**Proteome of small extracellular vesicles from human MCF7 breast cancer cells (1 to 234 of 939)**

MCF7 is an estrogen receptor-positive, luminal human breast cancer cell line. Small extracellular vesicles were isolated from its culture supernatant by differential ultracentrifugation as the 100,000 g pellet, after removal of cells, debris and larger vesicles. Proteins were digested on a filter and quantified by label-free mass spectrometry.

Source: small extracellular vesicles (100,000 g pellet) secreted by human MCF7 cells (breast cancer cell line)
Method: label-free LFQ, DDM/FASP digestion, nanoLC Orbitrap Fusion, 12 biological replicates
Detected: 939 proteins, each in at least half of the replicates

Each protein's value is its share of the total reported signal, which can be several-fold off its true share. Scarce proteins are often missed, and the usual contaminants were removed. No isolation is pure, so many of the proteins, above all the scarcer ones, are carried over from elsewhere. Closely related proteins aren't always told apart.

| gene | accession | name | share (%) | detected in |
| --- | --- | --- | --- | --- |
| H4C1 | P62805 | Histone H4 | 18 | 12/12 |
| H2BC14/H2BC15/H2BC9/… | Q99879 | Histone H2B type 1-M | 9.1 | 12/12 |
| H2AC14/H2AC12/H2AJ/… | Q99878 | Histone H2A type 1-J | 8.1 | 12/12 |
| FN1 | P02751 | Fibronectin | 4.2 | 12/12 |
| AGRN | O00468 | Agrin | 3.3 | 12/12 |
| SLC3A2 | P08195 | Amino acid transporter heavy chain SLC3A2 | 2.8 | 12/12 |
| HSPG2 | P98160 | Basement membrane-specific heparan sulfate proteoglycan core protein | 2.2 | 12/12 |
| LAMA5 | O15230 | Laminin subunit alpha-5 | 1.8 | 12/12 |
| H3C15 | Q71DI3 | Histone H3.2 | 1.5 | 12/12 |
| ACTB | P60709 | Actin, cytoplasmic 1 | 1.3 | 12/12 |
| LAMC1 | P11047 | Laminin subunit gamma-1 | 0.96 | 12/12 |
| COL18A1 | P39060 | Collagen alpha-1(XVIII) chain | 0.89 | 12/12 |
| TUBA1B | P68363 | Tubulin alpha-1B chain | 0.88 | 12/12 |
| LAMB1 | P07942 | Laminin subunit beta-1 | 0.72 | 12/12 |
| CANX | P27824 | Calnexin | 0.7 | 12/12 |
| TFRC | P02786 | Transferrin receptor protein 1 | 0.69 | 12/12 |
| FASN | P49327 | Fatty acid synthase | 0.69 | 12/12 |
| GAPDH | P04406 | Glyceraldehyde-3-phosphate dehydrogenase | 0.66 | 12/12 |
| HSPA8 | P11142 | Heat shock cognate 71 kDa protein | 0.66 | 12/12 |
| ATP1A1 | P05023 | Sodium/potassium-transporting ATPase subunit alpha-1 | 0.63 | 12/12 |
| HSPA1B/HSPA1A | P0DMV9 | Heat shock 70 kDa protein 1B | 0.59 | 12/12 |
| TUBB4B | P68371 | Tubulin beta-4B chain | 0.55 | 12/12 |
| RPS8 | P62241 | Small ribosomal subunit protein eS8 | 0.51 | 12/12 |
| CLU | P10909 | Clusterin | 0.49 | 12/12 |
| RPL3 | P39023 | Large ribosomal subunit protein uL3 | 0.47 | 12/12 |
| PTGFRN | Q9P2B2 | Prostaglandin F2 receptor negative regulator | 0.47 | 12/12 |
| CLTC | Q00610 | Clathrin heavy chain 1 | 0.45 | 12/12 |
| RPL7 | P18124 | Large ribosomal subunit protein uL30 | 0.44 | 12/12 |
| RPL4 | P36578 | Large ribosomal subunit protein uL4 | 0.41 | 12/12 |
| PDCD6IP | Q8WUM4 | Programmed cell death 6-interacting protein | 0.41 | 12/12 |
| RPS2 | P15880 | Small ribosomal subunit protein uS5 | 0.38 | 12/12 |
| EPCAM | P16422 | Epithelial cell adhesion molecule | 0.36 | 12/12 |
| SLC7A5 | Q01650 | Large neutral amino acids transporter small subunit 1 | 0.36 | 12/12 |
| RPS27A/UBA52/UBB/… | P62979 | Ubiquitin-ribosomal protein eS31 fusion protein | 0.35 | 12/12 |
| NUCB1 | Q02818 | Nucleobindin-1 | 0.35 | 12/12 |
| HSP90B1 | P14625 | Endoplasmin | 0.35 | 12/12 |
| ANXA6 | P08133 | Annexin A6 | 0.34 | 12/12 |
| CD9 | P21926 | CD9 antigen | 0.34 | 12/12 |
| CD81 | P60033 | CD81 antigen | 0.33 | 12/12 |
| CALR | P27797 | Calreticulin | 0.33 | 12/12 |
| HSPA5 | P11021 | Endoplasmic reticulum chaperone BiP | 0.32 | 12/12 |
| TMED10 | P49755 | Transmembrane emp24 domain-containing protein 10 | 0.31 | 12/12 |
| RPL18 | Q07020 | Large ribosomal subunit protein eL18 | 0.31 | 12/12 |
| LMAN2 | Q12907 | Vesicular integral-membrane protein VIP36 | 0.31 | 12/12 |
| TMED9 | Q9BVK6 | Transmembrane emp24 domain-containing protein 9 | 0.3 | 12/12 |
| RPL15 | P61313 | Large ribosomal subunit protein eL15 | 0.3 | 12/12 |
| BANF1 | O75531 | Barrier-to-autointegration factor | 0.3 | 12/12 |
| ANXA2/ANXA2P2 | P07355 | Annexin A2 | 0.3 | 12/12 |
| RAP1B/RAP1BL | P61224 | Ras-related protein Rap-1b | 0.3 | 12/12 |
| BCAP31 | P51572 | B-cell receptor-associated protein 31 | 0.29 | 12/12 |
| RPS6 | P62753 | Small ribosomal subunit protein eS6 | 0.29 | 12/12 |
| P4HB | P07237 | Protein disulfide-isomerase | 0.28 | 12/12 |
| MFGE8 | Q08431 | Lactadherin | 0.27 | 12/12 |
| PKM | P14618 | Pyruvate kinase PKM | 0.26 | 12/12 |
| SDCBP | O00560 | Syntenin-1 | 0.26 | 12/12 |
| EEF1A1/EEF1A1P5 | P68104 | Elongation factor 1-alpha 1 | 0.26 | 12/12 |
| C1QTNF3 | Q9BXJ4 | Complement C1q tumor necrosis factor-related protein 3 | 0.25 | 12/12 |
| PRKDC | P78527 | DNA-dependent protein kinase catalytic subunit | 0.24 | 12/12 |
| SLC2A1 | P11166 | Solute carrier family 2, facilitated glucose transporter member 1 | 0.24 | 12/12 |
| PDCD6 | O75340 | Programmed cell death protein 6 | 0.23 | 12/12 |
| ITGB1 | P05556 | Integrin beta-1 | 0.23 | 12/12 |
| HSP90AA1 | P07900 | Heat shock protein HSP 90-alpha | 0.22 | 12/12 |
| SLC1A5 | Q15758 | Neutral amino acid transporter B(0) | 0.22 | 12/12 |
| PDIA3 | P30101 | Protein disulfide-isomerase A3 | 0.21 | 12/12 |
| MYOF | Q9NZM1 | Myoferlin | 0.21 | 12/12 |
| RPL14 | P50914 | Large ribosomal subunit protein eL14 | 0.2 | 12/12 |
| LMAN1 | P49257 | Protein ERGIC-53 | 0.2 | 12/12 |
| GLG1 | Q92896 | Golgi apparatus protein 1 | 0.2 | 12/12 |
| RPL5 | P46777 | Large ribosomal subunit protein uL18 | 0.2 | 12/12 |
| RPL7A | P62424 | Large ribosomal subunit protein eL8 | 0.19 | 12/12 |
| NID1 | P14543 | Nidogen-1 | 0.19 | 12/12 |
| RPS9 | P46781 | Small ribosomal subunit protein uS4 | 0.19 | 12/12 |
| SERPINH1 | P50454 | Serpin H1 | 0.18 | 12/12 |
| RPL27A | P46776 | Large ribosomal subunit protein uL15 | 0.18 | 12/12 |
| KRT8 | P05787 | Keratin, type II cytoskeletal 8 | 0.18 | 12/12 |
| RPS3A | P61247 | Small ribosomal subunit protein eS1 | 0.17 | 12/12 |
| TMED7 | Q9Y3B3 | Transmembrane emp24 domain-containing protein 7 | 0.17 | 12/12 |
| SEMA3C | Q99985 | Semaphorin-3C | 0.16 | 12/12 |
| GANAB | Q14697 | Neutral alpha-glucosidase AB | 0.16 | 12/12 |
| MYH9 | P35579 | Myosin-9 | 0.16 | 12/12 |
| ANXA5 | P08758 | Annexin A5 | 0.16 | 12/12 |
| CPNE3 | O75131 | Copine-3 | 0.16 | 12/12 |
| RPL18A | Q02543 | Large ribosomal subunit protein eL20 | 0.16 | 12/12 |
| RPL10 | P27635 | Large ribosomal subunit protein uL16 | 0.15 | 12/12 |
| GNB1 | P62873 | Guanine nucleotide-binding protein G(I)/G(S)/G(T) subunit beta-1 | 0.15 | 12/12 |
| RPL13 | P26373 | Large ribosomal subunit protein eL13 | 0.15 | 12/12 |
| GNAI2 | P04899 | Guanine nucleotide-binding protein G(i) subunit alpha-2 | 0.14 | 12/12 |
| PDIA4 | P13667 | Protein disulfide-isomerase A4 | 0.14 | 12/12 |
| RPN1 | P04843 | Dolichyl-diphosphooligosaccharide--protein glycosyltransferase subunit 1 | 0.14 | 12/12 |
| RPL17 | P18621 | Large ribosomal subunit protein uL22 | 0.14 | 12/12 |
| ANXA4 | P09525 | Annexin A4 | 0.14 | 12/12 |
| PRPF8 | Q6P2Q9 | Pre-mRNA-processing-splicing factor 8 | 0.13 | 12/12 |
| ENO1 | P06733 | Alpha-enolase | 0.13 | 12/12 |
| TACSTD2 | P09758 | Tumor-associated calcium signal transducer 2 | 0.13 | 12/12 |
| ERGIC1 | Q969X5 | Endoplasmic reticulum-Golgi intermediate compartment protein 1 | 0.13 | 12/12 |
| IGF2R | P11717 | Cation-independent mannose-6-phosphate receptor | 0.13 | 12/12 |
| TMED2 | Q15363 | Transmembrane emp24 domain-containing protein 2 | 0.13 | 12/12 |
| H2BC21/H2BC3/H2BC17/… | Q16778 | Histone H2B type 2-E | 0.13 | 12/12 |
| M6PR | P20645 | Cation-dependent mannose-6-phosphate receptor | 0.13 | 12/12 |
| PPIB | P23284 | Peptidyl-prolyl cis-trans isomerase B | 0.13 | 12/12 |
| IGSF3 | O75054 | Immunoglobulin superfamily member 3 | 0.13 | 12/12 |
| YWHAZ | P63104 | 14-3-3 protein zeta/delta | 0.13 | 12/12 |
| TOP1 | P11387 | DNA topoisomerase 1 | 0.13 | 12/12 |
| RPS4X | P62701 | Small ribosomal subunit protein eS4, X isoform | 0.12 | 12/12 |
| ANXA11 | P50995 | Annexin A11 | 0.12 | 12/12 |
| PPIA | P62937 | Peptidyl-prolyl cis-trans isomerase A | 0.12 | 12/12 |
| ANXA7 | P20073 | Annexin A7 | 0.12 | 12/12 |
| RAC1/RAC3 | P63000 | Ras-related C3 botulinum toxin substrate 1 | 0.11 | 12/12 |
| RPL32 | P62910 | Large ribosomal subunit protein eL32 | 0.11 | 12/12 |
| ACTC1/ACTA1/ACTA2/… | P68032 | Actin, alpha cardiac muscle 1 | 0.11 | 12/12 |
| AHCY | P23526 | Adenosylhomocysteinase | 0.11 | 12/12 |
| STOM | P27105 | Stomatin | 0.1 | 12/12 |
| HSPB1 | P04792 | Heat shock protein beta-1 | 0.1 | 12/12 |
| HTRA1 | Q92743 | Serine protease HTRA1 | 0.1 | 12/12 |
| RPL28 | P46779 | Large ribosomal subunit protein eL28 | 0.1 | 12/12 |
| YWHAE | P62258 | 14-3-3 protein epsilon | 0.1 | 12/12 |
| LDHB | P07195 | L-lactate dehydrogenase B chain | 0.1 | 12/12 |
| PRKCSH | P14314 | Glucosidase 2 subunit beta | 0.1 | 12/12 |
| ARRDC1 | Q8N5I2 | Arrestin domain-containing protein 1 | 0.1 | 12/12 |
| HSP90AB1 | P08238 | Heat shock protein HSP 90-beta | 0.1 | 12/12 |
| EEF2 | P13639 | Elongation factor 2 | 0.1 | 12/12 |
| SYPL1 | Q16563 | Synaptophysin-like protein 1 | 0.099 | 12/12 |
| ITGA2 | P17301 | Integrin alpha-2 | 0.099 | 12/12 |
| DYNC1H1 | Q14204 | Cytoplasmic dynein 1 heavy chain 1 | 0.098 | 12/12 |
| LDHA | P00338 | L-lactate dehydrogenase A chain | 0.098 | 12/12 |
| RAB11B | Q15907 | Ras-related protein Rab-11B | 0.098 | 12/12 |
| ADAM10 | O14672 | Disintegrin and metalloproteinase domain-containing protein 10 | 0.098 | 12/12 |
| TUBB | P07437 | Tubulin beta chain | 0.098 | 12/12 |
| MACROH2A1 | O75367 | Core histone macro-H2A.1 | 0.096 | 12/12 |
| RPL6 | Q02878 | Large ribosomal subunit protein eL6 | 0.096 | 12/12 |
| GNB2 | P62879 | Guanine nucleotide-binding protein G(I)/G(S)/G(T) subunit beta-2 | 0.096 | 12/12 |
| RHOG | P84095 | Rho-related GTP-binding protein RhoG | 0.096 | 12/12 |
| COL6A1 | P12109 | Collagen alpha-1(VI) chain | 0.095 | 12/12 |
| HABP2 | Q14520 | Factor VII-activating protease | 0.094 | 12/12 |
| S100A14 | Q9HCY8 | Protein S100-A14 | 0.094 | 12/12 |
| SYNGR2 | O43760 | Synaptogyrin-2 | 0.094 | 12/12 |
| TMED4 | Q7Z7H5 | Transmembrane emp24 domain-containing protein 4 | 0.093 | 12/12 |
| SLC29A1 | Q99808 | Equilibrative nucleoside transporter 1 | 0.092 | 12/12 |
| ARF1 | P84077 | ADP-ribosylation factor 1 | 0.09 | 12/12 |
| PTGES3 | Q15185 | Prostaglandin E synthase 3 | 0.089 | 12/12 |
| NRAS | P01111 | GTPase NRas | 0.089 | 12/12 |
| RAB10 | P61026 | Ras-related protein Rab-10 | 0.089 | 12/12 |
| REEP5 | Q00765 | Receptor expression-enhancing protein 5 | 0.088 | 12/12 |
| TSG101 | Q99816 | Tumor susceptibility gene 101 protein | 0.087 | 12/12 |
| RPL24 | P83731 | Large ribosomal subunit protein eL24 | 0.086 | 12/12 |
| IGSF8 | Q969P0 | Immunoglobulin superfamily member 8 | 0.086 | 12/12 |
| TM9SF2 | Q99805 | Transmembrane 9 superfamily member 2 | 0.085 | 12/12 |
| CA12 | O43570 | Carbonic anhydrase 12 | 0.085 | 12/12 |
| RPS16 | P62249 | Small ribosomal subunit protein uS9 | 0.083 | 12/12 |
| ITGAV | P06756 | Integrin alpha-V | 0.083 | 12/12 |
| PDIA6 | Q15084 | Protein disulfide-isomerase A6 | 0.083 | 12/12 |
| EIF4A1 | P60842 | Eukaryotic initiation factor 4A-I | 0.081 | 12/12 |
| BSG | P35613 | Basigin | 0.081 | 12/12 |
| FREM2 | Q5SZK8 | FRAS1-related extracellular matrix protein 2 | 0.08 | 12/12 |
| ITGB3 | P05106 | Integrin beta-3 | 0.079 | 12/12 |
| CFL1 | P23528 | Cofilin-1 | 0.079 | 12/12 |
| ALDOA | P04075 | Fructose-bisphosphate aldolase A | 0.078 | 12/12 |
| GNAS | Q5JWF2 | Guanine nucleotide-binding protein G(s) subunit alpha isoforms XLas | 0.078 | 12/12 |
| S100A16 | Q96FQ6 | Protein S100-A16 | 0.078 | 12/12 |
| RTN4 | Q9NQC3 | Reticulon-4 | 0.077 | 12/12 |
| IQGAP1 | P46940 | Ras GTPase-activating-like protein IQGAP1 | 0.077 | 12/12 |
| MYO1C | O00159 | Unconventional myosin-Ic | 0.077 | 12/12 |
| RPN2 | P04844 | Dolichyl-diphosphooligosaccharide--protein glycosyltransferase subunit 2 | 0.076 | 12/12 |
| VCP | P55072 | Transitional endoplasmic reticulum ATPase | 0.076 | 12/12 |
| RPL13A | P40429 | Large ribosomal subunit protein uL13 | 0.076 | 12/12 |
| ERP44 | Q9BS26 | Endoplasmic reticulum resident protein 44 | 0.075 | 12/12 |
| TSPAN4 | O14817 | Tetraspanin-4 | 0.075 | 12/12 |
| HNRNPU | Q00839 | Heterogeneous nuclear ribonucleoprotein U | 0.074 | 12/12 |
| JUP | P14923 | Junction plakoglobin | 0.074 | 12/12 |
| PELP1 | Q8IZL8 | Proline-, glutamic acid- and leucine-rich protein 1 | 0.073 | 12/12 |
| TUBB2A | Q13885 | Tubulin beta-2A chain | 0.072 | 11/12 |
| ATP1B1 | P05026 | Sodium/potassium-transporting ATPase subunit beta-1 | 0.072 | 12/12 |
| DHCR7 | Q9UBM7 | 7-dehydrocholesterol reductase | 0.072 | 12/12 |
| RPS3 | P23396 | Small ribosomal subunit protein uS3 | 0.071 | 12/12 |
| RTN3 | O95197 | Reticulon-3 | 0.07 | 12/12 |
| RPS11 | P62280 | Small ribosomal subunit protein uS17 | 0.07 | 12/12 |
| TLN1 | Q9Y490 | Talin-1 | 0.069 | 12/12 |
| ATP2B1 | P20020 | Plasma membrane calcium-transporting ATPase 1 | 0.067 | 12/12 |
| ATP1B3 | P54709 | Sodium/potassium-transporting ATPase subunit beta-3 | 0.067 | 12/12 |
| RAB7A | P51149 | Ras-related protein Rab-7a | 0.067 | 12/12 |
| ATP2A2 | P16615 | Sarcoplasmic/endoplasmic reticulum calcium ATPase 2 | 0.066 | 12/12 |
| WDR18 | Q9BV38 | WD repeat-containing protein 18 | 0.066 | 12/12 |
| CCT3 | P49368 | T-complex protein 1 subunit gamma | 0.066 | 12/12 |
| CTNNA1 | P35221 | Catenin alpha-1 | 0.066 | 12/12 |
| CLDN3 | O15551 | Claudin-3 | 0.064 | 12/12 |
| CTNND1 | O60716 | Catenin delta-1 | 0.064 | 12/12 |
| LAMP1 | P11279 | Lysosome-associated membrane glycoprotein 1 | 0.063 | 12/12 |
| RAN | P62826 | GTP-binding nuclear protein Ran | 0.063 | 12/12 |
| SNRNP200 | O75643 | U5 small nuclear ribonucleoprotein 200 kDa helicase | 0.062 | 12/12 |
| SLC44A1 | Q8WWI5 | Choline transporter-like protein 1 | 0.062 | 12/12 |
| TUBA4A | P68366 | Tubulin alpha-4A chain | 0.062 | 12/12 |
| TSPAN14 | Q8NG11 | Tetraspanin-14 | 0.062 | 12/12 |
| ARL6IP1 | Q15041 | ADP-ribosylation factor-like protein 6-interacting protein 1 | 0.062 | 12/12 |
| RPL21 | P46778 | Large ribosomal subunit protein eL21 | 0.061 | 12/12 |
| RAB14 | P61106 | Ras-related protein Rab-14 | 0.061 | 12/12 |
| FLNA | P21333 | Filamin-A | 0.06 | 12/12 |
| PARP1 | P09874 | Poly [ADP-ribose] polymerase 1 | 0.059 | 12/12 |
| NID2 | Q14112 | Nidogen-2 | 0.059 | 12/12 |
| TPI1 | P60174 | Triosephosphate isomerase | 0.058 | 12/12 |
| PRDX1 | Q06830 | Peroxiredoxin-1 | 0.058 | 12/12 |
| CD47 | Q08722 | Leukocyte surface antigen CD47 | 0.058 | 12/12 |
| CALM3/CALM2/CALM1 | P0DP25 | Calmodulin-3 | 0.058 | 12/12 |
| NUCB2 | P80303 | Nucleobindin-2 | 0.057 | 12/12 |
| KRT18 | P05783 | Keratin, type I cytoskeletal 18 | 0.056 | 12/12 |
| GNAI3 | P08754 | Guanine nucleotide-binding protein G(i) subunit alpha-3 | 0.056 | 12/12 |
| RAB1A | P62820 | Ras-related protein Rab-1A | 0.056 | 12/12 |
| RPL8 | P62917 | Large ribosomal subunit protein uL2 | 0.055 | 12/12 |
| CCT5 | P48643 | T-complex protein 1 subunit epsilon | 0.055 | 12/12 |
| DHX9 | Q08211 | ATP-dependent RNA helicase A | 0.054 | 12/12 |
| TEX10 | Q9NXF1 | Testis-expressed protein 10 | 0.054 | 12/12 |
| CSNK2A1/CSNK2A3 | P68400 | Casein kinase II subunit alpha | 0.054 | 12/12 |
| DIP2B | Q9P265 | Disco-interacting protein 2 homolog B | 0.054 | 12/12 |
| RHOA | P61586 | Transforming protein RhoA | 0.054 | 12/12 |
| ACLY | P53396 | ATP-citrate synthase | 0.053 | 12/12 |
| CD151 | P48509 | CD151 antigen | 0.053 | 12/12 |
| ACTN4 | O43707 | Alpha-actinin-4 | 0.052 | 12/12 |
| APMAP | Q9HDC9 | Adipocyte plasma membrane-associated protein | 0.052 | 12/12 |
| RPL9 | P32969 | Large ribosomal subunit protein uL6 | 0.052 | 12/12 |
| CCT8 | P50990 | T-complex protein 1 subunit theta | 0.052 | 12/12 |
| SDF4 | Q9BRK5 | 45 kDa calcium-binding protein | 0.051 | 12/12 |
| MSN | P26038 | Moesin | 0.051 | 12/12 |
| CALU | O43852 | Calumenin | 0.051 | 12/12 |
| COL6A3 | P12111 | Collagen alpha-3(VI) chain | 0.051 | 12/12 |
| LSR | Q86X29 | Lipolysis-stimulated lipoprotein receptor | 0.05 | 12/12 |
| NAP1L1 | P55209 | Nucleosome assembly protein 1-like 1 | 0.05 | 12/12 |
| SURF4 | O15260 | Surfeit locus protein 4 | 0.05 | 12/12 |
| CCT2 | P78371 | T-complex protein 1 subunit beta | 0.049 | 12/12 |
| F13A1 | P00488 | Coagulation factor XIII A chain | 0.049 | 12/12 |
| SCARB1 | Q8WTV0 | Scavenger receptor class B member 1 | 0.049 | 12/12 |
| PGK1 | P00558 | Phosphoglycerate kinase 1 | 0.048 | 12/12 |
| CCT4 | P50991 | T-complex protein 1 subunit delta | 0.048 | 12/12 |
| ERP29 | P30040 | Endoplasmic reticulum resident protein 29 | 0.048 | 12/12 |
| ATL3 | Q6DD88 | Atlastin-3 | 0.048 | 12/12 |
| NPNT | Q6UXI9 | Nephronectin | 0.047 | 12/12 |

Core histones dominate the top of the list, followed by basement-membrane components such as agrin, perlecan (HSPG2) and laminins, which suggests that the pellet carries extracellular matrix and chromatin as well as vesicles. Endoplasmic reticulum proteins (calnexin, calreticulin, BiP) and ribosomal proteins are also prominent, ranking alongside or above the classic vesicle markers CD9 and CD81. The epithelial marker EPCAM is detected, consistent with the luminal origin of these cells.